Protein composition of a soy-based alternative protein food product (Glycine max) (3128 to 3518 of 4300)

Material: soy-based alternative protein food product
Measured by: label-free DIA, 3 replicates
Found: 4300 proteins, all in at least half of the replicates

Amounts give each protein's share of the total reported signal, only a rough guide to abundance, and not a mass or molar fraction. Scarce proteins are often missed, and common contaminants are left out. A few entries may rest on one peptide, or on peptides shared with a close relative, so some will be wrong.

CHR4 – NADP-dependent oxidoreductase domain-containing protein — 3.3 ppm
I1KUB2 – PUA domain-containing protein — 3.3 ppm
A0A0R4J3X2 – YTH domain-containing protein — 3.3 ppm
I1JXM3 – DEK C-terminal domain-containing protein — 3.3 ppm
LOC100788219 – J domain-containing protein — 3.3 ppm
LOC100796187 – Protein RETICULATA-RELATED 4, chloroplastic — 3.3 ppm
A0A0R0FBI2 – LSM12 anticodon-binding domain-containing protein — 3.3 ppm
LOC100804632 – Dihydroorotate dehydrogenase domain-containing protein — 3.3 ppm
I1JQG2 – Uncharacterized protein — 3.3 ppm
A0A0R0J4G9 – Glutamine amidotransferase domain-containing protein — 3.3 ppm
A0A0R0F3K2 – SHSP domain-containing protein — 3.3 ppm
A0A0R0F492 – UDP-arabinopyranose mutase 5 — 3.3 ppm
C6TAG6 – La-related protein 6A — 3.3 ppm
A0A0R4J3G6 – protein-serine/threonine phosphatase — 3.3 ppm
LOC100499642 – Serine/threonine protein kinase — 3.3 ppm
A0A0R0I2Q5 – RRM domain-containing protein — 3.3 ppm
C6T8D3 – CSN8/PSMD8/EIF3K domain-containing protein — 3.3 ppm
GLYMA_15G161400 – Serine-threonine/tyrosine-protein kinase catalytic domain-containing protein — 3.3 ppm
I1JKN1 – Myeloid leukemia factor — 3.3 ppm
LOC100811883 – ABC transporter domain-containing protein — 3.3 ppm
LOC100791570 – RRM domain-containing protein — 3.3 ppm
I1LNU5 – Prefoldin subunit 6 — 3.3 ppm
A0A0R0IB08 – Fibronectin type III-like domain-containing protein — 3.3 ppm
I1JQZ9 – RNA helicase — 3.3 ppm
LOC100809212 – Tubulin--tyrosine ligase-like protein 12 — 3.3 ppm
C6TK92 – Biotin carboxyl carrier protein of acetyl-CoA carboxylase — 3.2 ppm
I1JRB4 – ACB domain-containing protein — 3.2 ppm
LOC100815471 – glycerophosphodiester phosphodiesterase — 3.2 ppm
LOC100500421 – Uncharacterized protein — 3.2 ppm
I1LUQ5 – DDRGK domain-containing protein 1 — 3.2 ppm
I1JHF2 – CBM20 domain-containing protein — 3.2 ppm
LOC547945 – 50S ribosomal protein L22, chloroplastic — 3.2 ppm
I1L5P7 – Branchpoint-bridging protein — 3.2 ppm
LOC100816387 – Fiber protein Fb15 — 3.2 ppm
LOC100801729 – Carbohydrate binding module family 25 domain-containing protein — 3.2 ppm
LOC100814965 – Long-chain-fatty-acid--CoA ligase — 3.2 ppm
LOC100305930 – Ferredoxin thioredoxin reductase alpha chain domain-containing protein — 3.2 ppm
GLYMA_20G249700 – DNA repair RAD52-like protein 2, chloroplastic — 3.2 ppm
accD – Acetyl-coenzyme A carboxylase carboxyl transferase subunit beta, chloroplastic — 3.2 ppm
TIL' – Temperature-induced lipocalin — 3.2 ppm
LOC100306233 – Uncharacterized protein — 3.2 ppm
GLYMA_07G006700 – Lipoxygenase — 3.2 ppm
LOC100802084 – Transmembrane 9 superfamily member — 3.2 ppm
I1NEN3 – EF-hand domain-containing protein — 3.2 ppm
I1LIH2 – Histone-binding protein RBBP4 N-terminal domain-containing protein — 3.2 ppm
A0A0R0JB52 – CRAL-TRIO domain-containing protein — 3.2 ppm
LOC100499755 – Peroxisomal membrane protein 11C — 3.2 ppm
B0M1A7 – Peroxisomal small heat shock protein — 3.2 ppm
C6TC78 – Derlin — 3.2 ppm
C6TC87 – C2H2-type domain-containing protein — 3.2 ppm
LOC100791331 – Rhodanese domain-containing protein — 3.1 ppm
A0A0R0E866 – Urease accessory protein D — 3.1 ppm
LOC100526960 – Uncharacterized protein — 3.1 ppm
LOC100816316 – RanBD1 domain-containing protein — 3.1 ppm
LOC100778754 – Uncharacterized protein — 3.1 ppm
LOC100788955 – 2-isopropylmalate synthase — 3.1 ppm
GLYMA_04G165300 – Uncharacterized protein — 3.1 ppm
LOC100808610 – Fe2OG dioxygenase domain-containing protein — 3.1 ppm
A0A0R0ENA8 – AAA domain-containing protein — 3.1 ppm
LOC100781846 – ADP-ribosylation factor — 3.1 ppm
A0A0R0I4P8 – Lon protease homolog, mitochondrial — 3.1 ppm
I1KXX2 – Membrin — 3.1 ppm
LOC100800253 – Nucleoside phosphorylase domain-containing protein — 3.1 ppm
LOC100800985 – MHD domain-containing protein — 3.1 ppm
A0A0R0J415 – DEAD-box ATP-dependent RNA helicase 20 — 3.1 ppm
A0A0R0J299 – Protein TRIGALACTOSYLDIACYLGLYCEROL 4, chloroplastic — 3.1 ppm
A0A0R4J4H2 – Uncharacterized protein — 3.1 ppm
LOC100777567 – WD_REPEATS_REGION domain-containing protein — 3.1 ppm
LOC100799053 – Pentacotripeptide-repeat region of PRORP domain-containing protein — 3.1 ppm
A0A0R0HXH4 – Methylcrotonoyl-CoA carboxylase subunit alpha, mitochondrial — 3.1 ppm
GLYMA_01G222400 – Uncharacterized protein — 3.1 ppm
A0A0R0G7K6 – Mitochondrial import inner membrane translocase subunit TIM50 — 3.1 ppm
GLYMA_14G173500 – Lipoxygenase domain-containing protein — 3.1 ppm
I1L2G7 – BRISC and BRCA1-A complex member 2 — 3.1 ppm
LOC100784286 – CNNM transmembrane domain-containing protein — 3.1 ppm
I1N791 – Uncharacterized protein — 3.1 ppm
I1JRP0 – K Homology domain-containing protein — 3.1 ppm
GLYMA_19G237000 – Uncharacterized protein — 3.1 ppm
LOC100500128 – Amidohydrolase-related domain-containing protein — 3.1 ppm
I1JPB4 – TOG domain-containing protein — 3.1 ppm
I1LXW3 – Transmembrane 9 superfamily member — 3.1 ppm
LOC100811391 – E1 ubiquitin-activating enzyme — 3.1 ppm
A0A0R0KUR3 – Hexosyltransferase — 3.1 ppm
LOC100527451 – CHCH domain-containing protein — 3 ppm
LOC100790567 – Hcy-binding domain-containing protein — 3 ppm
LOC102670317 – NADP-dependent oxidoreductase domain-containing protein — 3 ppm
I1LB73 – Single-stranded DNA-binding protein, mitochondrial — 3 ppm
A0A0R0L4T4 – Serine/threonine-protein phosphatase — 3 ppm
I1MYF4 – REF/SRPP-like protein At1g67360 — 3 ppm
LOC100800706 – UPF0160 protein MYG1, mitochondrial — 3 ppm
I1LRL0 – Protein kinase domain-containing protein — 3 ppm
LOC100780187 – V-type proton ATPase subunit C — 3 ppm
LOC100780688 – Fibronectin type III-like domain-containing protein — 3 ppm
LOC100808326 – Carbonic anhydrase — 3 ppm
LOC100527822 – Tubulin-specific chaperone A — 3 ppm
A0A0R4J337 – Expansin — 3 ppm
LOC100811536 – PI31 proteasome regulator N-terminal domain-containing protein — 3 ppm
LOC100786239 – Misat_Tub_SegII domain-containing protein — 3 ppm
LOC100791538 – NAD(P)-binding domain-containing protein — 3 ppm
A0A0R0KV09 – Thioredoxin domain-containing protein — 3 ppm
LOC100790270 – Mitochondrial outer membrane protein porin 6 — 3 ppm
I1J769 – Protein DEFECTIVE IN EXINE FORMATION 1 — 3 ppm
C6TNE5 – Ubiquitin receptor RAD23 — 3 ppm
I1JXV4 – Protein kinase domain-containing protein — 3 ppm
A0A0R0GIW7 – protein-serine/threonine phosphatase — 3 ppm
LOC100800000 – DUF7906 domain-containing protein — 3 ppm
LOC100782566 – Protein EXORDIUM-like 5 — 3 ppm
I1L8F1 – NECAP PHear domain-containing protein — 3 ppm
GLYMA_17G153500 – Uncharacterized protein — 3 ppm
LOC100500017 – Ribosomal protein S10 domain-containing protein — 3 ppm
LOC100776898 – AIG1-type G domain-containing protein — 3 ppm
A0A0R0JA61 – MFS domain-containing protein — 3 ppm
C6SYY0 – Succinate dehydrogenase subunit 7B, mitochondrial — 3 ppm
A0A0R0GY69 – Protein FLX-like 3 — 3 ppm
LOC100801145 – 50S ribosomal protein L27, chloroplastic — 3 ppm
GLYMA_09G249200 – Thioredoxin domain-containing protein — 2.9 ppm
LOC100789313 – isopentenyl-diphosphate Delta-isomerase — 2.9 ppm
LOC100817321 – Calcium-dependent protein kinase — 2.9 ppm
LOC100305584 – DUF2062 domain-containing protein — 2.9 ppm
LOC100802642 – H15 domain-containing protein — 2.9 ppm
I1JR09 – Pectin acetylesterase — 2.9 ppm
LOC100806282 – AMP-activated protein kinase glycogen-binding domain-containing protein — 2.9 ppm
A0A0R0FIB5 – 5'-nucleotidase — 2.9 ppm
LOC100808653 – Uncharacterized protein — 2.9 ppm
A0A0R0IP65 – Transmembrane 9 superfamily member — 2.9 ppm
GLYMA_06G005600 – Nucleoside phosphorylase domain-containing protein — 2.9 ppm
LOC100820420 – PB1 domain-containing protein — 2.9 ppm
LOC100781400 – CBS domain-containing protein — 2.9 ppm
LOC100791989 – Low-temperature-induced 65 kDa protein — 2.9 ppm
GLYMA_08G112500 – DUF538 family protein — 2.9 ppm
I1K0Q2 – Uncharacterized protein — 2.9 ppm
LOC100817808 – Phosphoglycerate mutase-like protein 1 — 2.9 ppm
GLYMA_05G212900 – AAA+ ATPase domain-containing protein — 2.9 ppm
LOC100808899 – Pterin-binding domain-containing protein — 2.9 ppm
I1KW34 – Peptidase C14 caspase domain-containing protein — 2.9 ppm
I1NFT7 – Sulfhydryl oxidase — 2.9 ppm
LOC100775240 – ethanolamine-phosphate cytidylyltransferase — 2.9 ppm
LOC100783686 – DUF8003 domain-containing protein — 2.9 ppm
I1K4U6 – RRM domain-containing protein — 2.9 ppm
GLYMA_17G002400 – 2-C-methyl-D-erythritol 4-phosphate cytidylyltransferase — 2.9 ppm
I1J8Q7 – FG-GAP repeat-containing protein — 2.9 ppm
LOC100778644 – Uncharacterized protein — 2.9 ppm
I1JX86 – Glycos_transf_3 domain-containing protein — 2.8 ppm
I1J5B0 – AP-1 complex subunit gamma — 2.8 ppm
LOC100818441 – Glucose-6-phosphate isomerase — 2.8 ppm
LOC100818781 – C3H1-type domain-containing protein — 2.8 ppm
I1J5I7 – DUF569 domain-containing protein — 2.8 ppm
I1K169 – Protein kinase domain-containing protein — 2.8 ppm
C6T857 – Isocitrate dehydrogenase — 2.8 ppm
LOC100780811 – Acyl-coenzyme A oxidase — 2.8 ppm
I1LFX7 – NERD domain-containing protein — 2.8 ppm
LOC102663900 – Spermidine hydroxycinnamoyl transferase — 2.8 ppm
I1L341 – BAHD acyltransferase DCR — 2.8 ppm
LOC100819758 – L-ascorbate oxidase — 2.8 ppm
A0A0R0FJD2 – SEC7 domain-containing protein — 2.8 ppm
I1J9C8 – Protein kinase domain-containing protein — 2.8 ppm
C6SZM2 – Photosystem II reaction center Psb28 protein — 2.8 ppm
LOC100803720 – PCI domain-containing protein — 2.8 ppm
LOC100814621 – CBS domain-containing protein — 2.8 ppm
LOC100786582 – Clp R domain-containing protein — 2.8 ppm
A0A0R4J3R4 – DNA-directed RNA polymerase RpoA/D/Rpb3-type domain-containing protein — 2.8 ppm
I1L6S3 – Uncharacterized protein — 2.8 ppm
LOC100784551 – Sec23_trunk domain-containing protein — 2.8 ppm
GLYMA_20G078400 – SHSP domain-containing protein — 2.8 ppm
A0A0R0F7T3 – RRM domain-containing protein — 2.8 ppm
I1JQ51 – mRNA-decapping enzyme-like protein — 2.8 ppm
C6SW13 – Outer envelope pore protein 16, chloroplastic — 2.8 ppm
C6T321 – Coatomer subunit zeta — 2.8 ppm
LOC100818363 – K Homology domain-containing protein — 2.8 ppm
GLYMA_13G096400 – (DL)-glycerol-3-phosphatase 2 — 2.8 ppm
LOC100794816 – Fe2OG dioxygenase domain-containing protein — 2.8 ppm
A0A0R0EEL8 – ubiquitinyl hydrolase 1 — 2.8 ppm
A0A0R0LB39 – Exocyst complex component Sec6 — 2.8 ppm
I1KXG0 – Enoyl reductase (ER) domain-containing protein — 2.8 ppm
A0A0R0EGT4 – CTLH domain-containing protein — 2.8 ppm
LOC102665888 – Sm-like protein LSM2 — 2.8 ppm
LOC100305905 – PLAT domain-containing protein — 2.7 ppm
I1MKT8 – Glycosyltransferase — 2.7 ppm
A0A368UHE1 – Phytocyanin domain-containing protein — 2.7 ppm
LOC100807525 – C2 domain-containing protein — 2.7 ppm
A0A0R0FDV7 – J domain-containing protein — 2.7 ppm
LOC100820094 – Uncharacterized protein — 2.7 ppm
I1L1K9 – Glycylpeptide N-tetradecanoyltransferase — 2.7 ppm
C6SYP6 – 30S ribosomal protein 3, chloroplastic — 2.7 ppm
LOC100812717 – AB hydrolase-1 domain-containing protein — 2.7 ppm
LOC100814009 – 3'(2'),5'-bisphosphate nucleotidase — 2.7 ppm
I1KLQ4 – GB1/RHD3-type G domain-containing protein — 2.7 ppm
LOC100806185 – Uncharacterized protein — 2.7 ppm
LOC100527233 – 50S ribosomal protein L29, chloroplastic — 2.7 ppm
GSTU60 – glutathione transferase — 2.7 ppm
LOC100794734 – phosphoglycerate mutase (2,3-diphosphoglycerate-independent) — 2.7 ppm
LOC100786658 – Xanthoxin dehydrogenase — 2.7 ppm
I1JJY2 – GOLD domain-containing protein — 2.7 ppm
LOC100789177 – Peptidase S59 domain-containing protein — 2.7 ppm
LOC100801817 – Auxin-binding protein T85 — 2.7 ppm
C6TNM5 – hydroxyisourate hydrolase — 2.7 ppm
A0A0R0H939 – Mannosyltransferase — 2.7 ppm
I1J892 – Fe2OG dioxygenase domain-containing protein — 2.7 ppm
I1K146 – Cytochrome c domain-containing protein — 2.7 ppm
LOC100792419 – Protein RETICULATA-RELATED 3, chloroplastic — 2.7 ppm
LOC100781333 – THO complex subunit 1 — 2.7 ppm
LOC100795575 – Enoyl reductase (ER) domain-containing protein — 2.7 ppm
I1MQN4 – NADP-dependent oxidoreductase domain-containing protein — 2.7 ppm
A0A0R0FUC5 – EF-hand domain-containing protein — 2.7 ppm
LOC100813061 – Cytochrome b5 heme-binding domain-containing protein — 2.7 ppm
LOC102666284 – Ribokinase — 2.7 ppm
GLYMA_15G083300 – TOG domain-containing protein — 2.7 ppm
A0A0R0KR00 – Pectate_lyase_3 domain-containing protein — 2.7 ppm
AT-1SNBP – HMG I/Y like protein — 2.7 ppm
LOC100816537 – Potassium channel tetramerisation-type BTB domain-containing protein — 2.7 ppm
I1LHP2 – tyrosine--tRNA ligase — 2.7 ppm
I1KEG8 – Trafficking protein particle complex subunit — 2.7 ppm
LOC100794803 – Aconitate hydratase — 2.7 ppm
I1JP84 – ABC-type xenobiotic transporter — 2.7 ppm
K7K6H1 – Cold shock protein 1 — 2.6 ppm
LOC100803975 – VWFA domain-containing protein — 2.6 ppm
GLYMA_04G223400 – Ubiquinol-cytochrome c reductase complex 6.7 kDa protein — 2.6 ppm
LOC100819383 – Uncharacterized protein — 2.6 ppm
LOC100777558 – Enoyl reductase (ER) domain-containing protein — 2.6 ppm
LOC100782581 – SRP54-type proteins GTP-binding domain-containing protein — 2.6 ppm
A0A0R0K9J7 – LIM zinc-binding domain-containing protein — 2.6 ppm
LOC100305597 – G10 protein — 2.6 ppm
LOC100799931 – Purple acid phosphatase — 2.6 ppm
A0A0R0FKZ9 – 50S ribosomal protein L25 — 2.6 ppm
I1JHZ0 – RRM domain-containing protein — 2.6 ppm
LOC100805354 – Pentacotripeptide-repeat region of PRORP domain-containing protein — 2.6 ppm
C6SZW7 – ATOZI1 — 2.6 ppm
LOC100779789 – Geraniol 8-hydroxylase-like — 2.6 ppm
LOC100817448 – K Homology domain-containing protein — 2.6 ppm
LOC100795105 – Importin N-terminal domain-containing protein — 2.6 ppm
A0A0R0K908 – Coiled-coil domain-containing protein — 2.6 ppm
GLYMA_10G007500 – Fe2OG dioxygenase domain-containing protein — 2.6 ppm
LOC100305494 – UspA domain-containing protein — 2.6 ppm
LOC100793045 – NAD(P)H dehydrogenase (quinone) — 2.6 ppm
LOC100808400 – tryptophan synthase — 2.6 ppm
LOC100819819 – AAA+ ATPase domain-containing protein — 2.6 ppm
A0A0R0L9T9 – 40S ribosomal protein S4 — 2.6 ppm
LOC100786727 – Uncharacterized protein — 2.6 ppm
LOC100802879 – threonine--tRNA ligase — 2.6 ppm
UGT78K1 – Glycosyltransferase — 2.6 ppm
GLYMA_01G162300 – MsrB domain-containing protein — 2.6 ppm
LOC100500453 – Signal recognition particle 14 kDa protein — 2.6 ppm
A0A0R0FSS2 – Exocyst complex component Sec10 — 2.6 ppm
I1M5Z9 – Ent-kaurene oxidase — 2.6 ppm
LOC100784651 – Clathrin heavy chain — 2.6 ppm
LOC100795994 – H15 domain-containing protein — 2.5 ppm
HSP26-A – Probable glutathione S-transferase — 2.5 ppm
LOC100815884 – Protein RETICULATA-RELATED 3, chloroplastic — 2.5 ppm
A0A0R0FXV9 – THO complex subunit 7A — 2.5 ppm
A0A0R0JXP1 – D-aminoacyl-tRNA deacylase — 2.5 ppm
LOC100811640 – AB hydrolase-1 domain-containing protein — 2.5 ppm
LOC100804739 – Leucine rich repeat protein — 2.5 ppm
MFTL – Mother of flowering locus T-like protein — 2.5 ppm
I1MZL0 – Uncharacterized protein — 2.5 ppm
PNC1 – Peroxisomal adenine nucleotide carrier 1 — 2.5 ppm
LOC100793973 – Peroxidase — 2.5 ppm
I1K547 – Enoyl reductase (ER) domain-containing protein — 2.5 ppm
GLYMA_02G213600 – MHD domain-containing protein — 2.5 ppm
LOC100788152 – PRA1 family protein — 2.5 ppm
C6T3F4 – HMA domain-containing protein — 2.5 ppm
C6SYN6 – N-acetyltransferase domain-containing protein — 2.5 ppm
LOC100799924 – Peptidase_M16 domain-containing protein — 2.5 ppm
LOC100500395 – NTF2 domain-containing protein — 2.5 ppm
LOC100810000 – Ferritin — 2.5 ppm
GLYMA_02G112200 – Isopentenyl phosphate kinase — 2.5 ppm
A0A0R0H3C2 – NEDD8-activating enzyme E1 regulatory subunit — 2.5 ppm
C6SZ12 – U6 snRNA-associated Sm-like protein LSm1 — 2.5 ppm
A0A0R0J9Q5 – Alpha-1,3-mannosyl-glycoprotein 2-beta-N-acetylglucosaminyltransferase — 2.5 ppm
LOC100137078 – Uncharacterized protein — 2.5 ppm
LOC100812619 – Flavin-containing monooxygenase — 2.5 ppm
I1KFF8 – Dienelactone hydrolase domain-containing protein — 2.5 ppm
LOC100810637 – GTP-binding protein SAR1A — 2.5 ppm
I1NAA6 – Membrane magnesium transporter — 2.5 ppm
A0A0R0IR68 – Uncharacterized protein — 2.5 ppm
LOC100796009 – Formate dehydrogenase, mitochondrial — 2.5 ppm
LOC100796721 – glucan endo-1,3-beta-D-glucosidase — 2.5 ppm
K7MUI2 – Mitochondrial proton/calcium exchanger protein — 2.5 ppm
A0A0R0FEX4 – Uncharacterized protein — 2.4 ppm
LOC100810630 – Protein TIC110, chloroplastic — 2.4 ppm
LOC100785795 – Altered inheritance of mitochondria protein 32 — 2.4 ppm
LOC100805946 – Cell division cycle protein 48 homolog — 2.4 ppm
LOC100777110 – Ubiquinol-cytochrome c reductase complex 6.7 kDa protein — 2.4 ppm
GLYMA_20G046400 – Nudix hydrolase 3 — 2.4 ppm
I1JFU9 – RNA helicase — 2.4 ppm
LOC100776129 – Uncharacterized protein — 2.4 ppm
LOC100802892 – Hs1pro-1_C domain-containing protein — 2.4 ppm
I1M1I9 – CSC1-like protein ERD4 — 2.4 ppm
I1JGA0 – Calcium-transporting ATPase — 2.4 ppm
LOC100802485 – FAD dependent oxidoreductase domain-containing protein — 2.4 ppm
C6SVJ9 – HMA domain-containing protein — 2.4 ppm
LOC100782335 – Anthocyanin acyltransferase — 2.4 ppm
I1KMD0 – Band 7 domain-containing protein — 2.4 ppm
I1LVH8 – Peroxidase — 2.4 ppm
LOC100777949 – EGF-like domain-containing protein — 2.4 ppm
A0A0R0KFY8 – ubiquitinyl hydrolase 1 — 2.4 ppm
A0A0R0E480 – J domain-containing protein — 2.4 ppm
A0A0R0GWT5 – Mce/MlaD domain-containing protein — 2.4 ppm
ugt1 – Glucosyltransferase — 2.4 ppm
I1KYL4 – ER membrane protein complex subunit 3 — 2.4 ppm
GLYMA_13G229200 – TOG domain-containing protein — 2.4 ppm
A0A0R0GCT9 – Carboxypeptidase — 2.4 ppm
A0A0R0I7T2 – AAA+ ATPase domain-containing protein — 2.4 ppm
LOC100795410 – Defective in cullin neddylation protein — 2.4 ppm
A0A0R0I1T7 – Pseudouridine-5'-phosphate glycosidase — 2.4 ppm
A0A0R0IPV2 – Caffeoyl-CoA O-methyltransferase — 2.4 ppm
GLYMA_01G114900 – Alpha 1,4-glycosyltransferase domain-containing protein — 2.4 ppm
I1L215 – Gamma-soluble NSF attachment protein — 2.4 ppm
LOC100815916 – ferroxidase — 2.4 ppm
A0A0R0FFH5 – Glucose-6-phosphate 1-dehydrogenase — 2.4 ppm
LOC100789793 – WD_REPEATS_REGION domain-containing protein — 2.4 ppm
A0A0R0GWM0 – FAS1 domain-containing protein — 2.4 ppm
LOC100778289 – Geranylgeranyl diphosphate synthase — 2.4 ppm
LOC100779788 – Reticulon-like protein — 2.4 ppm
LOC100811968 – Translin — 2.4 ppm
I1JA20 – MINDY deubiquitinase domain-containing protein — 2.4 ppm
A0A0R0I5U3 – MIF4G domain-containing protein — 2.4 ppm
LOC100305477 – V-type proton ATPase subunit G — 2.4 ppm
CEL12 – Endoglucanase — 2.4 ppm
LOC100812251 – Pectinesterase inhibitor domain-containing protein — 2.4 ppm
I1K037 – Histone deacetylase — 2.4 ppm
LOC100819917 – Alkaline phytoceramidase — 2.4 ppm
LOC100775897 – J domain-containing protein — 2.3 ppm
LOC100813307 – Vacuolar protein sorting-associated protein 26A — 2.3 ppm
LOC100526861 – Uncharacterized protein — 2.3 ppm
A0A0R0G5D9 – Chalcone-flavonone isomerase family protein — 2.3 ppm
I1JJF1 – Uncharacterized protein — 2.3 ppm
LOC100817795 – Protein kinase domain-containing protein — 2.3 ppm
A0A0R0K5E1 – MPN domain-containing protein — 2.3 ppm
A0A0R0JWN2 – YTH domain-containing protein — 2.3 ppm
LOC100800849 – Uncharacterized protein — 2.3 ppm
A0A368UHK1 – RRM domain-containing protein — 2.3 ppm
LOC100527544 – ANK_REP_REGION domain-containing protein — 2.3 ppm
LOC100811136 – Protein TIC 22-like, chloroplastic — 2.3 ppm
LOC100815700 – PRA1 family protein — 2.3 ppm
I1L0Z7 – ABC-type xenobiotic transporter — 2.3 ppm
LOC100788117 – OB domain-containing protein — 2.3 ppm
GLYMA_11G190900 – Protein argonaute 5 — 2.3 ppm
A0A0R0IEK0 – Enoyl reductase (ER) domain-containing protein — 2.3 ppm
I1JQF9 – RRM domain-containing protein — 2.3 ppm
LOC100305728 – Uncharacterized protein — 2.3 ppm
I1ML65 – WD_REPEATS_REGION domain-containing protein — 2.3 ppm
LOC100792483 – Late embryogenesis abundant protein LEA-2 subgroup domain-containing protein — 2.3 ppm
I1LGX8 – Haloacid dehalogenase-like hydrolase domain-containing protein Sgpp — 2.3 ppm
I1LJN2 – Calreticulin — 2.3 ppm
GLYMA_15G238200 – Annexin — 2.3 ppm
A0A6B1DPB5 – Ribonuclease VapC — 2.3 ppm
LOC100804648 – DNA/RNA-binding protein Alba-like domain-containing protein — 2.3 ppm
LOC100801690 – PRA1 family protein — 2.3 ppm
LOC100799849 – Inositol-1-monophosphatase — 2.3 ppm
LOC100811132 – Glucosidase 2 subunit beta — 2.3 ppm
LOC100794702 – WD_REPEATS_REGION domain-containing protein — 2.3 ppm
K7MJN5 – Lysine--tRNA ligase — 2.3 ppm
GLYMA_02G273400 – Glycosyltransferase — 2.3 ppm
C6SX74 – ADF-H domain-containing protein — 2.3 ppm
LOC100781544 – RNA polymerase II subunit 5-mediating protein homolog — 2.3 ppm
LOC100801545 – HECT-type E3 ubiquitin transferase — 2.3 ppm
LOC100812316 – non-specific serine/threonine protein kinase — 2.3 ppm
I1KBF7 – Carbamoyl-phosphate synthase small subunit N-terminal domain-containing protein — 2.3 ppm
I1J550 – Pribosyltran domain-containing protein — 2.3 ppm
LOC100782059 – Cupin type-1 domain-containing protein — 2.3 ppm
I1JI28 – Folylpolyglutamate synthase — 2.3 ppm
LOC100786059 – Amidase domain-containing protein — 2.3 ppm
I1MEB0 – Suppressor of forked domain-containing protein — 2.3 ppm
LOC100777954 – Alpha-galactosidase — 2.2 ppm
LOC100807180 – Peptidase S9 prolyl oligopeptidase catalytic domain-containing protein — 2.2 ppm
A0A0R0JA62 – BAH domain-containing protein — 2.2 ppm
LOC100817415 – 3'(2'),5'-bisphosphate nucleotidase — 2.2 ppm
LOC100801720 – amidophosphoribosyltransferase — 2.2 ppm
A0A0R0IY70 – Serine/threonine-protein phosphatase 2A 55 kDa regulatory subunit B — 2.2 ppm
LOC100814910 – Glucose-1-phosphate adenylyltransferase — 2.2 ppm
LOC100803121 – Uncharacterized protein — 2.2 ppm
LOC100527237 – Uncharacterized protein — 2.2 ppm
CYP42 – Peptidyl-prolyl cis-trans isomerase — 2.2 ppm
LOC100804563 – Sugar phosphate transporter domain-containing protein — 2.2 ppm
A0A0R0LKI0 – Anaphase-promoting complex subunit 4 WD40 domain-containing protein — 2.2 ppm
LOC100800151 – Protein ROOT HAIR DEFECTIVE 3 homolog — 2.2 ppm
A0A0R0JFQ3 – Transcription elongation factor SPT5 — 2.2 ppm
LOC100799184 – Leucine-rich repeat-containing N-terminal plant-type domain-containing protein — 2.2 ppm
GLYMA_06G098700 – HECT-type E3 ubiquitin transferase — 2.2 ppm
A0A0R0HD40 – Multiple organellar RNA editing factor 1, mitochondrial — 2.2 ppm
LOC100782454 – Cytochrome P450 monooxygenase — 2.2 ppm
LOC100796809 – FAD-binding PCMH-type domain-containing protein — 2.2 ppm
GLYMA_14G042000 – PKS_ER domain-containing protein — 2.2 ppm
I1LFH2 – LisH domain-containing protein — 2.2 ppm
I1JMK4 – Vacuolar protein sorting-associated protein 11 homolog — 2.2 ppm
A0A0R0EMN4 – Glycosyl hydrolase family 95 N-terminal domain-containing protein — 2.2 ppm
LOC100500073 – Ribosomal_L22e domain-containing protein — 2.2 ppm
A0A0R0H8S3 – Protein kinase domain-containing protein — 2.2 ppm
LOC100812348 – Proteasome assembly chaperone 2 — 2.2 ppm
C6TER0 – Thiamine pyrophosphokinase — 2.2 ppm
LOC100783515 – Peptide-N4-(N-acetyl-beta-glucosaminyl)asparagine amidase A — 2.2 ppm